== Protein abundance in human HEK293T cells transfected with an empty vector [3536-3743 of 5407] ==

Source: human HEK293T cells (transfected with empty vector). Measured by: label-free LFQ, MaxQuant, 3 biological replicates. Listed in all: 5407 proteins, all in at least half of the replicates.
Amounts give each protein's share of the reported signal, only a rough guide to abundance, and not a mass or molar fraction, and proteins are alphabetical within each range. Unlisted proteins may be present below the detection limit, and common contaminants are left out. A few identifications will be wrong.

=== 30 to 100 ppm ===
gene	description
AATF	Protein AATF
ABHD11	sn-1-specific diacylglycerol lipase ABHD11
ABHD12	Lysophosphatidylserine lipase ABHD12
ABI2	Abl interactor 2
ACSL1	Long-chain-fatty-acid--CoA ligase 1
ACSS1	Acetyl-coenzyme A synthetase 2-like, mitochondrial
AGTRAP	Type-1 angiotensin II receptor-associated protein
ANAPC5	Anaphase-promoting complex subunit 5
ANK3	Ankyrin-3
ANKHD1	Ankyrin repeat and KH domain-containing protein 1
ANLN	Anillin
AP1G2	AP-1 complex subunit gamma-like 2
ARFGEF1	Brefeldin A-inhibited guanine nucleotide-exchange protein 1
ARID2	AT-rich interactive domain-containing protein 2
ARMCX3	Armadillo repeat-containing X-linked protein 3
ASCC1	Activating signal cointegrator 1 complex subunit 1
ASF1A	Histone chaperone ASF1A
ATP6V1C1	V-type proton ATPase subunit C 1
ATRX	Transcriptional regulator ATRX
AVL9	Late secretory pathway protein AVL9 homolog
BCKDHB	2-oxoisovalerate dehydrogenase subunit beta, mitochondrial
BOLA3	BolA-like protein 3
BPNT2	Golgi-resident adenosine 3',5'-bisphosphate 3'-phosphatase
BSDC1	BSD domain-containing protein 1
C11orf54	Ester hydrolase C11orf54
C12orf57	Protein C10
C19orf25	UPF0449 protein C19orf25
CAMK1	Calcium/calmodulin-dependent protein kinase type 1
CASK	Peripheral plasma membrane protein CASK
CCDC22	Coiled-coil domain-containing protein 22
CCDC59	Thyroid transcription factor 1-associated protein 26
CD151	CD151 antigen
CD55	Complement decay-accelerating factor
CDC34	Ubiquitin-conjugating enzyme E2 R1
CDC42EP1	Cdc42 effector protein 1
CDC7	Cell division cycle 7-related protein kinase
CDK6	Cyclin-dependent kinase 6
CDYL	Chromodomain Y-like protein
CENPB	Major centromere autoantigen B
CENPF	Centromere protein F
CENPH	Centromere protein H
CEP97	Centrosomal protein of 97 kDa
CHCHD6	MICOS complex subunit MIC25
CHML	Rab proteins geranylgeranyltransferase component A 2
CHMP6	Charged multivesicular body protein 6
CLP1	Polyribonucleotide 5'-hydroxyl-kinase Clp1
COG3	Conserved oligomeric Golgi complex subunit 3
COG6	Conserved oligomeric Golgi complex subunit 6
COX20	Cytochrome c oxidase assembly protein COX20, mitochondrial
CREBBP	CREB-binding protein
DACH1	Dachshund homolog 1
DCAKD	Dephospho-CoA kinase domain-containing protein
DCTN5	Dynactin subunit 5
DNAJC5	DnaJ homolog subfamily C member 5
DPYSL4	Dihydropyrimidinase-related protein 4
DTL	Denticleless protein homolog
ECSIT	Evolutionarily conserved signaling intermediate in Toll pathway, mitochondrial
EIF4EBP2	Eukaryotic translation initiation factor 4E-binding protein 2
ELOVL5	Very long chain fatty acid elongase 5
ENO2	Gamma-enolase
ERAL1	GTPase Era, mitochondrial
EXOC7	Exocyst complex component 7
EZH2	Histone-lysine N-methyltransferase EZH2
FAM8A1	Protein FAM8A1
FAM91A1	Protein FAM91A1
FCF1	rRNA-processing protein FCF1 homolog
FDXR	NADPH:adrenodoxin oxidoreductase, mitochondrial
FKBP15	FK506-binding protein 15
FLVCR1	Choline/ethanolamine transporter FLVCR1
FRG1	Protein FRG1
GDAP1	Ganglioside-induced differentiation-associated protein 1
GFER	FAD-linked sulfhydryl oxidase ALR
GPN3	GPN-loop GTPase 3
GPRIN1	G protein-regulated inducer of neurite outgrowth 1
HARS2	Histidine--tRNA ligase, mitochondrial
HAUS6	HAUS augmin-like complex subunit 6
HAUS8	HAUS augmin-like complex subunit 8
HDAC8	Histone deacetylase 8
HOXB9	Homeobox protein Hox-B9
IMP3	U3 small nucleolar ribonucleoprotein protein IMP3
INTS1	Integrator complex subunit 1
IREB2	Iron-responsive element-binding protein 2
KAT7	Histone acetyltransferase KAT7
KIF15	Kinesin-like protein KIF15
KLC4	Kinesin light chain 4
KRT8	Keratin, type II cytoskeletal 8
L3HYPDH	Trans-3-hydroxy-L-proline dehydratase
LEMD2	LEM domain-containing protein 2
LEMD3	Inner nuclear membrane protein Man1
LIMD1	LIM domain-containing protein 1
LPP	Lipoma-preferred partner
LRPAP1	Alpha-2-macroglobulin receptor-associated protein
LSG1	Large subunit GTPase 1 homolog
LTN1	E3 ubiquitin-protein ligase listerin
MAP2K6	Dual specificity mitogen-activated protein kinase kinase 6
MAP7D1	MAP7 domain-containing protein 1
MARK2	Serine/threonine-protein kinase MARK2
MED18	Mediator of RNA polymerase II transcription subunit 18
MED9	Mediator of RNA polymerase II transcription subunit 9
MIOS	GATOR2 complex protein MIOS
MMUT	Methylmalonyl-CoA mutase, mitochondrial
MON2	Protein MON2 homolog
MRPL18	Large ribosomal subunit protein uL18m
MTMR1	Phosphatidylinositol-3-phosphate phosphatase MTMR1
MTRR	Methionine synthase reductase
MTX3	Metaxin-3
NAGK	N-acetyl-D-glucosamine kinase
NBEA	Neurobeachin
NCAPH2	Condensin-2 complex subunit H2
NCK1	SH2/SH3 adapter protein NCK1
NDRG2	Protein NDRG2
NDUFB8	NADH dehydrogenase [ubiquinone] 1 beta subcomplex subunit 8, mitochondrial
NGLY1	Peptide-N(4)-(N-acetyl-beta-glucosaminyl)asparagine amidase
NOM1	Nucleolar MIF4G domain-containing protein 1
NSD2	Histone-lysine N-methyltransferase NSD2
OTUD4	OTU domain-containing protein 4
OXCT1	Succinyl-CoA:3-ketoacid coenzyme A transferase 1, mitochondrial
PACSIN3	Protein kinase C and casein kinase substrate in neurons protein 3
PDLIM7	PDZ and LIM domain protein 7
PDZD11	PDZ domain-containing protein 11
PHF10	PHD finger protein 10
PHIP	PH-interacting protein
PI4KB	Phosphatidylinositol 4-kinase beta
PIGT	GPI-anchor transamidase component PIGT
PLEKHA5	Pleckstrin homology domain-containing family A member 5
PLK1	Serine/threonine-protein kinase PLK1
PMF1	Polyamine-modulated factor 1
POLE	DNA polymerase epsilon catalytic subunit A
POLR1B	DNA-directed RNA polymerase I subunit RPA2
POLR2M	DNA-directed RNA polymerase II subunit GRINL1A, isoforms 4/5
PPCS	Phosphopantothenate--cysteine ligase
PPP2R5C	Serine/threonine-protein phosphatase 2A 56 kDa regulatory subunit gamma isoform
PPP4R1	Serine/threonine-protein phosphatase 4 regulatory subunit 1
PREPL	Prolyl endopeptidase-like
PXK	PX domain-containing protein kinase-like protein
RAB24	Ras-related protein Rab-24
RAD18	E3 ubiquitin-protein ligase RAD18
RB1	Retinoblastoma-associated protein
RB1CC1	RB1-inducible coiled-coil protein 1
RETREG3	Reticulophagy regulator 3
RNF214	RING finger protein 214
RNF25	E3 ubiquitin-protein ligase RNF25
RSBN1	Lysine-specific demethylase 9
SASS6	Spindle assembly abnormal protein 6 homolog
SCD	Stearoyl-CoA desaturase
SCRN3	Secernin-3
SETD1A	Histone-lysine N-methyltransferase SETD1A
SH3PXD2B	SH3 and PX domain-containing protein 2B
SLC39A10	Zinc transporter ZIP10
SLC6A15	Sodium-dependent neutral amino acid transporter B(0)AT2
SLX9	Ribosome biogenesis protein SLX9 homolog
SMAD4	Mothers against decapentaplegic homolog 4
SMAP1	Stromal membrane-associated protein 1
SMG6	Telomerase-binding protein EST1A
SMYD3	Histone-lysine N-methyltransferase SMYD3
SP3	Transcription factor Sp3
SPATS2	Spermatogenesis-associated serine-rich protein 2
SPATS2L	SPATS2-like protein
SPNS1	Protein spinster homolog 1
SPRYD4	SPRY domain-containing protein 4
STK24	Serine/threonine-protein kinase 24
STRIP1	Striatin-interacting protein 1
STRN4	Striatin-4
STXBP1	Syntaxin-binding protein 1
STXBP2	Syntaxin-binding protein 2
SUN1	SUN domain-containing protein 1
SUN2	SUN domain-containing protein 2
SUZ12	Polycomb protein SUZ12
TAF10	Transcription initiation factor TFIID subunit 10
TARBP2	RISC-loading complex subunit TARBP2
TBC1D23	TBC1 domain family member 23
TBCC	Tubulin-specific chaperone C
TBK1	Serine/threonine-protein kinase TBK1
TBPL1	TATA box-binding protein-like 1
TLK2	Serine/threonine-protein kinase tousled-like 2
TMEM41B	Transmembrane protein 41B
TMUB1	Transmembrane and ubiquitin-like domain-containing protein 1
TNKS1BP1	182 kDa tankyrase-1-binding protein
TOE1	Target of EGR1 protein 1
TPM1	Tropomyosin alpha-1 chain
TRAFD1	TRAF-type zinc finger domain-containing protein 1
TRAPPC12	Trafficking protein particle complex subunit 12
TRIAP1	TP53-regulated inhibitor of apoptosis 1
TRIM24	Transcription intermediary factor 1-alpha
TRIM25	E3 ubiquitin/ISG15 ligase TRIM25
TRMT10A	tRNA methyltransferase 10 homolog A
TRMT13	tRNA:m(4)X modification enzyme TRM13 homolog
TSC1	Hamartin
TXNL4A	Thioredoxin-like protein 4A
TYMS	Thymidylate synthase
UBR2	E3 ubiquitin-protein ligase UBR2
USP19	Ubiquitin carboxyl-terminal hydrolase 19
USP47	Ubiquitin carboxyl-terminal hydrolase 47
VKORC1L1	Vitamin K epoxide reductase complex subunit 1-like protein 1
VPS13A	Intermembrane lipid transfer protein VPS13A
VPS37B	Vacuolar protein sorting-associated protein 37B
VWA8	von Willebrand factor A domain-containing protein 8
WBP4	WW domain-binding protein 4
WDR73	Integrator complex assembly factor WDR73
XPC	DNA repair protein complementing XP-C cells
XRN1	5'-3' exoribonuclease 1
YIPF6	Protein YIPF6
ZC3H13	Zinc finger CCCH domain-containing protein 13
ZNF22	Zinc finger protein 22
ZNF281	Zinc finger protein 281
ZNF330	Zinc finger protein 330
ZNHIT6	Box C/D snoRNA protein 1
ZWILCH	Protein zwilch homolog